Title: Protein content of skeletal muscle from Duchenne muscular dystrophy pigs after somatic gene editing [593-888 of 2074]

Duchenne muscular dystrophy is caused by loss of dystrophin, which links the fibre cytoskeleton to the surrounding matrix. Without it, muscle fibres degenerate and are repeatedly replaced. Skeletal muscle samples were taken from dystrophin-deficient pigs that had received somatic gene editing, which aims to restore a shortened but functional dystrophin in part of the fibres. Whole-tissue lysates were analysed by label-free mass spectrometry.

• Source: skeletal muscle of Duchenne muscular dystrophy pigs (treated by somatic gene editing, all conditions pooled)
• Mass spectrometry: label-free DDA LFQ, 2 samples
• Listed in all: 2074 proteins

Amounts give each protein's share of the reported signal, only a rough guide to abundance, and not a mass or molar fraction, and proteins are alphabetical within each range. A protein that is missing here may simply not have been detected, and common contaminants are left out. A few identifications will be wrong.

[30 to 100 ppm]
• AHCY – Adenosylhomocysteinase
• CDC42 – Cell division control protein 42 homolog
• DDX39B – Spliceosome RNA helicase DDX39B
• EIF1B – Eukaryotic translation initiation factor 1b
• F2 – Prothrombin
• GLUD1 – Glutamate dehydrogenase 1, mitochondrial
• GSTO1 – Glutathione S-transferase omega-1
• ITIH2 – Inter-alpha-trypsin inhibitor heavy chain H2
• NP_001090944.2 – NADH dehydrogenase
• NP_001093666.1 – eukaryotic initiation factor 4A-I
• NP_001103415.1 – cadherin-13 precursor
• NP_001106688.1 – 60S ribosomal protein L7
• NP_001116568.1 – hsp90 co-chaperone Cdc37
• NP_001124205.1 – adenylosuccinate lyase
• NP_001161110.1 – 3-ketoacyl-CoA thiolase, mitochondrial
• NP_001161113.1 – copper transport protein ATOX1
• NP_001192023.1 – ubiquitin-conjugating enzyme E2 variant 1
• NP_001230377.1 – eukaryotic translation initiation factor 4H isoform 2
• NP_001230514.1 – ras-related C3 botulinum toxin substrate 1
• NP_001230581.1 – proteasome subunit alpha type-7
• NP_001230825.1 – glutaredoxin-3
• NP_001231616.1 – 60S ribosomal protein L36
• NP_001302707.1 – PDZ and LIM domain protein 1
• NP_999535.1 – adiponectin precursor
• PLG – Plasminogen
• QDPR – Dihydropteridine reductase
• RPL21 – Large ribosomal subunit protein eL21
• RPL32 – Large ribosomal subunit protein eL32
• RPS21 – Small ribosomal subunit protein eS21
• UCHL3 – Ubiquitin carboxyl-terminal hydrolase isozyme L3
• XP_001925705.4 – serine--tRNA ligase, cytoplasmic
• XP_001927840.1 – carbonic anhydrase 2
• XP_001928025.1 – proteasome subunit alpha type-3
• XP_001928111.1 – 14-3-3 protein eta
• XP_001928782.2 – 26S protease regulatory subunit 10B
• XP_001929620.1 – heat shock protein beta-8
• XP_003124794.2 – elongin-B
• XP_003127605.2 – 6-phosphogluconate dehydrogenase, decarboxylating
• XP_003128181.1 – 40S ribosomal protein S5
• XP_003129051.1 – electron transfer flavoprotein-ubiquinone oxidoreductase, mitochondrial isoform X1
• XP_003131575.2 – puromycin-sensitive aminopeptidase
• XP_003131820.1 – 60S ribosomal protein L23a
• XP_003132745.1 – 60S ribosomal protein L24
• XP_003133314.1 – aspartate--tRNA ligase, cytoplasmic isoform X1
• XP_003354023.1 – guanidinoacetate N-methyltransferase isoform X9
• XP_003355850.1 – ubiquinone biosynthesis protein COQ9, mitochondrial
• XP_003355965.1 – flavin reductase (NADPH)
• XP_003357724.1 – cysteine and glycine-rich protein 1
• XP_003359029.4 – NADH dehydrogenase
• XP_003482167.1 – leukocyte elastase inhibitor
• XP_005653330.2 – xaa-Pro dipeptidase
• XP_005654810.2 – heterogeneous nuclear ribonucleoprotein M isoform X1
• XP_005657006.1 – synaptic vesicle membrane protein VAT-1 homolog
• XP_005657832.1 – septin-7 isoform X5
• XP_005657854.1 – RNA-binding protein 3 isoform X2
• XP_005660730.1 – barrier-to-autointegration factor
• XP_005660979.1 – 26S protease regulatory subunit 6A isoform X2
• XP_005661458.2 – NADH dehydrogenase
• XP_005661593.1 – versican core protein isoform X3
• XP_005663429.1 – tropomyosin alpha-3 chain isoform X13
• XP_005663949.1 – prostaglandin E synthase 3 isoform X2
• XP_005664048.1 – nucleosome assembly protein 1-like 1 isoform X1
• XP_005665433.3 – nexilin isoform X2
• XP_005666819.2 – general vesicular transport factor p115
• XP_005668813.2 – band 3 anion transport protein isoform X1
• XP_013834901.1 – thy-1 membrane glycoprotein isoform X1
• XP_013835339.1 – voltage-dependent L-type calcium channel subunit beta-1 isoform X4
• XP_013835617.1 – glyoxalase domain-containing protein 4
• XP_013837334.2 – leiomodin-3
• XP_013839887.1 – isocitrate dehydrogenase
• XP_013851951.1 – NADH dehydrogenase
• XP_013852024.1 – cytochrome c oxidase subunit 6C isoform X1
• XP_013853164.1 – ras-related protein Rap-1b
• XP_013854105.1 – reticulocalbin-3
• XP_020918145.1 – cytosolic non-specific dipeptidase isoform X1
• XP_020919438.1 – ATP-dependent RNA helicase A isoform X1
• XP_020920078.1 – atypical kinase COQ8A, mitochondrial
• XP_020920488.1 – ras suppressor protein 1 isoform X3
• XP_020920811.1 – importin subunit alpha-4 isoform X3
• XP_020921569.1 – collagen alpha-1(IV) chain
• XP_020921780.1 – glyoxylate reductase/hydroxypyruvate reductase
• XP_020922633.1 – membrane primary amine oxidase-like isoform X1
• XP_020925076.1 – coatomer subunit gamma-1
• XP_020925395.1 – importin subunit alpha-3 isoform X2
• XP_020926897.1 – fragile X mental retardation syndrome-related protein 1 isoform X1
• XP_020930354.1 – collagen alpha-2(V) chain isoform X1
• XP_020930925.1 – vigilin
• XP_020931965.1 – obscurin-like protein 1 isoform X9
• XP_020933449.1 – carnitine O-acetyltransferase isoform X1
• XP_020934812.1 – calnexin isoform X1
• XP_020935759.1 – nucleosome assembly protein 1-like 4 isoform X2
• XP_020937308.1 – cysteine-rich protein 2 isoform X2
• XP_020939193.1 – 60S ribosomal protein L18a isoform X2
• XP_020940518.1 – matrin-3 isoform X4
• XP_020941233.1 – actin-related protein 2/3 complex subunit 1B isoform X1
• XP_020942213.1 – 40S ribosomal protein S15a isoform X2
• XP_020942490.1 – hydroxyacylglutathione hydrolase, mitochondrial isoform X8
• XP_020943143.1 – exportin-1 isoform X1
• XP_020945146.1 – 4-trimethylaminobutyraldehyde dehydrogenase isoform X2
• XP_020945718.1 – glutathione S-transferase Mu 1-like isoform X2
• XP_020946420.1 – rho-related GTP-binding protein RhoC isoform X1
• XP_020946849.1 – poly(rC)-binding protein 2 isoform X32
• XP_020950008.1 – heterogeneous nuclear ribonucleoprotein L
• XP_020950042.1 – 26S protease regulatory subunit 6B
• XP_020951556.1 – splicing factor, proline- and glutamine-rich isoform X1
• XP_020952581.1 – nuclease-sensitive element-binding protein 1
• XP_020953511.1 – 60S ribosomal protein L10a isoform X1
• XP_020953997.1 – tenascin-X isoform X12
• XP_020955330.1 – serpin A3-8
• XP_020955819.1 – thioredoxin domain-containing protein 5
• XP_020956132.1 – serine/threonine-protein phosphatase 2B catalytic subunit alpha isoform isoform X4

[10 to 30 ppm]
• ANXA4 – Annexin A4
• APOR – Apolipoprotein R
• ARL6IP5 – PRA1 family protein 3
• ATP1B1 – Sodium/potassium-transporting ATPase subunit beta-1
• CAPZA1 – F-actin-capping protein subunit alpha-1
• CAV3 – Caveolin-3
• CLU – Clusterin
• COPB1 – Coatomer subunit beta
• DCTN2 – Dynactin subunit 2
• DHDH – Trans-1,2-dihydrobenzene-1,2-diol dehydrogenase
• EIF2S1 – Eukaryotic translation initiation factor 2 subunit 1
• EIF2S3 – Eukaryotic translation initiation factor 2 subunit 3
• HMGB2 – High mobility group protein B2
• NPG2/NPG1 – Protegrin-2
• NP_001014971.1 – collagen alpha-1(V) chain precursor
• NP_001041537.1 – ADP-ribosylation factor 4
• NP_001072147.1 – CD81 antigen
• NP_001116558.1 – basigin precursor
• NP_001116632.1 – prefoldin subunit 4
• NP_001131091.1 – 40S ribosomal protein S3a
• NP_001137188.1 – dual specificity mitogen-activated protein kinase kinase 1
• NP_001138398.2 – proteasome subunit beta type-6
• NP_001157478.1 – protein AMBP precursor
• NP_001161107.1 – isovaleryl-CoA dehydrogenase, mitochondrial
• NP_001161887.1 – non-specific lipid-transfer protein
• NP_001171999.1 – ran-specific GTPase-activating protein
• NP_001172064.1 – actin-related protein 2/3 complex subunit 3
• NP_001172107.1 – NADH dehydrogenase
• NP_001182043.1 – dynein light chain 1, cytoplasmic
• NP_001182307.1 – valine--tRNA ligase
• NP_001230148.1 – protein Niban
• NP_001230406.1 – 26S proteasome non-ATPase regulatory subunit 2
• NP_001230423.1 – UPF0568 protein C14orf166 homolog
• NP_001230736.1 – peptidyl-prolyl cis-trans isomerase FKBP10 precursor
• NP_001230997.1 – 60S ribosomal protein L13a isoform 1
• NP_001231080.1 – 26S protease regulatory subunit 4
• NP_001231105.1 – MICOS complex subunit MIC19
• NP_001231205.1 – thioredoxin-like protein 1
• NP_001231372.1 – NSFL1 cofactor p47
• NP_001231672.1 – NADH dehydrogenase
• NP_001231762.1 – alcohol dehydrogenase class-3
• NP_001231927.1 – transcription factor BTF3
• NP_001233132.1 – ATP-dependent RNA helicase DDX3X
• NP_001240850.1 – mannose-6-phosphate isomerase
• NP_001280073.1 – phosphorylase b kinase gamma catalytic chain, skeletal muscle/heart isoform
• NP_999446.1 – complement factor H precursor
• NP_999514.1 – pyruvate carboxylase, mitochondrial
• PAFAH1B1 – Platelet-activating factor acetylhydrolase IB subunit alpha
• PHGDH – D-3-phosphoglycerate dehydrogenase
• PKIA – cAMP-dependent protein kinase inhibitor alpha
• PPP2CA – Serine/threonine-protein phosphatase 2A catalytic subunit alpha isoform
• PREP – Prolyl endopeptidase
• PSMC5 – 26S proteasome regulatory subunit 8
• PTBP1 – Polypyrimidine tract-binding protein 1
• RAB1B – Ras-related protein Rab-1B
• RPL11 – Large ribosomal subunit protein uL5
• RPN1 – Dolichyl-diphosphooligosaccharide--protein glycosyltransferase subunit 1
• RPS15 – Small ribosomal subunit protein uS19
• SPARC – SPARC
• UBE2D2 – Ubiquitin-conjugating enzyme E2 D2
• VTN – Vitronectin
• XP_001924218.1 – carbonic anhydrase 1
• XP_001924678.3 – hepatoma-derived growth factor isoform X2
• XP_001925861.1 – calcium uniporter protein, mitochondrial isoform X1
• XP_001927122.3 – adipocyte plasma membrane-associated protein
• XP_001927300.5 – A-kinase anchor protein 12
• XP_001928742.1 – coatomer subunit alpha isoform X2
• XP_001928912.1 – alpha-centractin
• XP_001929062.1 – fibulin-5 isoform X3
• XP_001929185.1 – eukaryotic translation initiation factor 2 subunit 2
• XP_003121223.2 – beta-taxilin isoform X1
• XP_003121581.3 – eukaryotic translation initiation factor 3 subunit J
• XP_003121807.3 – acidic leucine-rich nuclear phosphoprotein 32 family member A
• XP_003121981.4 – phosphoglucomutase-like protein 5
• XP_003122699.2 – DNA damage-binding protein 1
• XP_003124081.1 – histidine--tRNA ligase, cytoplasmic isoform X2
• XP_003124094.3 – NADH dehydrogenase
• XP_003127326.2 – branched-chain-amino-acid aminotransferase, mitochondrial isoform X3
• XP_003354151.1 – cAMP-dependent protein kinase catalytic subunit alpha isoform X2
• XP_003354522.1 – procollagen C-endopeptidase enhancer 1
• XP_003354827.1 – prenylcysteine oxidase 1
• XP_003356782.2 – heat shock-related 70 kDa protein 2
• XP_003357187.1 – protein kinase C delta-binding protein
• XP_003357777.1 – cytoplasmic aconitate hydratase
• XP_003358655.1 – profilin-2 isoform X2
• XP_003359292.1 – 40S ribosomal protein S24 isoform X5
• XP_003360255.2 – proteasome subunit alpha type-2
• XP_003361930.1 – NADH dehydrogenase
• XP_003480935.1 – receptor expression-enhancing protein 5
• XP_003483480.1 – endoplasmic reticulum resident protein 29
• XP_005655861.2 – programmed cell death protein 5
• XP_005656456.1 – methylmalonate-semialdehyde dehydrogenase
• XP_005656508.1 – legumain
• XP_005661751.1 – eukaryotic peptide chain release factor subunit 1 isoform X2
• XP_005663367.1 – farnesyl pyrophosphate synthase isoform X4
• XP_005663466.1 – interleukin enhancer-binding factor 2
• XP_005663527.1 – 26S proteasome non-ATPase regulatory subunit 4 isoform X1
• XP_005667153.1 – ras-related protein Rab-6A isoform X3
• XP_005667226.2 – mth938 domain-containing protein
• XP_005668394.1 – serine/threonine-protein kinase DCLK1 isoform X6
• XP_005669292.1 – dehydrogenase/reductase SDR family member 7C isoform X2
• XP_005669590.1 – inosine-5-monophosphate dehydrogenase 2 isoform X1
• XP_005671982.1 – lupus La protein
• XP_005672502.2 – NADH dehydrogenase
• XP_005673553.1 – peroxiredoxin-4 isoform X2
• XP_013834053.1 – UDP-glucose 6-dehydrogenase
• XP_013837221.1 – twinfilin-2
• XP_013847913.2 – ezrin
• XP_013848230.2 – acylphosphatase-2 isoform X1
• XP_013849177.1 – protein NipSnap homolog 3A-like isoform X2
• XP_013851035.1 – RNA-binding protein FUS isoform X1
• XP_013851302.1 – fumarylacetoacetate hydrolase domain-containing protein 2
• XP_013854647.1 – polyadenylate-binding protein 4 isoform X11
• XP_013854793.2 – dnaJ homolog subfamily B member 4 isoform X1
• XP_020918524.1 – ubiquitin carboxyl-terminal hydrolase 28 isoform X19
• XP_020918573.1 – histone-lysine N-methyltransferase 2A isoform X4
• XP_020918614.1 – hypoxia up-regulated protein 1 isoform X7
• XP_020919699.1 – phosphotriesterase-related protein isoform X1
• XP_020920464.1 – kinesin-1 heavy chain
• XP_020920809.1 – phosphoserine aminotransferase
• XP_020921390.1 – BTB/POZ domain-containing protein KCTD12
• XP_020921687.1 – ATP-citrate synthase isoform X2
• XP_020921804.1 – AP-2 complex subunit beta isoform X2
• XP_020921824.1 – 60S ribosomal protein L26 isoform X1
• XP_020923109.1 – 26S proteasome non-ATPase regulatory subunit 11
• XP_020923160.1 – flotillin-2 isoform X5
• XP_020923404.1 – complement component 1 Q subcomponent-binding protein, mitochondrial
• XP_020923906.1 – actin-related protein 2/3 complex subunit 4 isoform X2
• XP_020924121.1 – 60S ribosomal protein L15 isoform X1
• XP_020925364.1 – GMP synthase
• XP_020926311.1 – glutamine--tRNA ligase
• XP_020927548.1 – saposin-B-Val isoform X5
• XP_020927778.1 – calcium/calmodulin-dependent protein kinase type II subunit gamma isoform X24
• XP_020930257.1 – septin-2 isoform X2
• XP_020932070.1 – lanC-like protein 1 isoform X2
• XP_020932214.1 – myotilin isoform X2
• XP_020932933.1 – eukaryotic translation initiation factor 6 isoform X1
• XP_020932993.1 – microtubule-associated protein RP/EB family member 1 isoform X1
• XP_020933179.1 – junctophilin-2
• XP_020933877.1 – laminin subunit alpha-5 isoform X2
• XP_020934292.1 – staphylococcal nuclease domain-containing protein 1
• XP_020934572.1 – GTPase IMAP family member 4
• XP_020934829.1 – caldesmon isoform X8
• XP_020934876.1 – 3-hydroxyisobutyrate dehydrogenase, mitochondrial
• XP_020935134.1 – apoptosis-inducing factor 1, mitochondrial isoform X1
• XP_020936660.1 – calpastatin isoform X24
• XP_020937147.1 – target of Myb protein 1 isoform X3
• XP_020937609.1 – lamina-associated polypeptide 2, isoforms beta/delta/epsilon/gamma isoform X4
• XP_020938240.1 – AP-2 complex subunit alpha-2 isoform X2
• XP_020938316.1 – src substrate cortactin isoform X5
• XP_020938399.1 – NADH dehydrogenase
• XP_020938496.1 – EH domain-binding protein 1-like protein 1 isoform X3
• XP_020938694.1 – smoothelin-like protein 1
• XP_020939086.1 – transcriptional repressor p66-alpha isoform X3
• XP_020939457.1 – interleukin enhancer-binding factor 3 isoform X4
• XP_020939646.1 – far upstream element-binding protein 2 isoform X2
• XP_020940689.1 – synaptopodin
• XP_020941908.1 – guanine nucleotide-binding protein G(I)/G(S)/G(T) subunit beta-2
• XP_020942250.1 – eukaryotic peptide chain release factor GTP-binding subunit ERF3A isoform X2
• XP_020943688.1 – coronin-1A
• XP_020943872.1 – band 4.1-like protein 2 isoform X12
• XP_020944160.1 – tumor protein D52 isoform X6
• XP_020944274.1 – protein FAM49B isoform X1
• XP_020944979.1 – aspartyl/asparaginyl beta-hydroxylase isoform X6
• XP_020945028.1 – acyl-protein thioesterase 1
• XP_020946648.1 – microfibrillar-associated protein 5 isoform X3
• XP_020949163.1 – hydroxysteroid dehydrogenase-like protein 2 isoform X1
• XP_020949450.1 – alanine--tRNA ligase, cytoplasmic
• XP_020949999.1 – talin-2 isoform X6
• XP_020951173.1 – heterogeneous nuclear ribonucleoprotein R isoform X2
• XP_020951248.1 – chloride intracellular channel protein 4
• XP_020951286.1 – SH3 domain-binding glutamic acid-rich-like protein 3
• XP_020951502.1 – adenylate kinase 2, mitochondrial isoform X2
• XP_020951712.1 – vesicle-associated membrane protein-associated protein A isoform X1
• XP_020951820.1 – ubiquitin carboxyl-terminal hydrolase 14 isoform X2
• XP_020953154.1 – guanine nucleotide-binding protein G(I)/G(S)/G(T) subunit beta-1
• XP_020953906.1 – heterogeneous nuclear ribonucleoproteins C1/C2 isoform X2
• XP_020954119.1 – N(G),N(G)-dimethylarginine dimethylaminohydrolase 2
• XP_020954198.1 – muscular LMNA-interacting protein isoform X22
• XP_020956182.1 – extracellular superoxide dismutase
• XP_020956816.1 – LIM and calponin homology domains-containing protein 1
• XP_020957516.1 – protein transport protein Sec31A isoform X26
• XP_020957580.1 – nidogen-2 isoform X2
• XP_020957696.1 – basic leucine zipper and W2 domain-containing protein 2 isoform X1
• XP_020957784.1 – fermitin family homolog 2 isoform X4